== BT_1320 (Phosphate-specific transport system accessory protein PhoU) in Bacteroides thetaiotaomicron ==

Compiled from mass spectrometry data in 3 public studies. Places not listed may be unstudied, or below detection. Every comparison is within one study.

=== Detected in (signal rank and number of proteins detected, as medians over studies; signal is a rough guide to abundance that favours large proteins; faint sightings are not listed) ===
cultured cells	rank 1000 of 1700 (2 studies, 970 to 1000)

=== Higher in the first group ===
BT1221 (G6PDH) deletion vs wild type, in whole cells of Bacteroides thetaiotaomicron VPI-5482: 4.2-fold (n=6)
rokA (glucokinase) deletion vs wild type, in whole cells of Bacteroides thetaiotaomicron VPI-5482: 4.1-fold (n=5)
rokA deletion in ppGpp0 background vs ppGpp0 alone, in whole cells of Bacteroides thetaiotaomicron VPI-5482: 2.4-fold (n=6)

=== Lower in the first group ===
ppGpp0 in rokA deletion vs rokA deletion alone, in whole cells of Bacteroides thetaiotaomicron VPI-5482: 1.8-fold (n=5)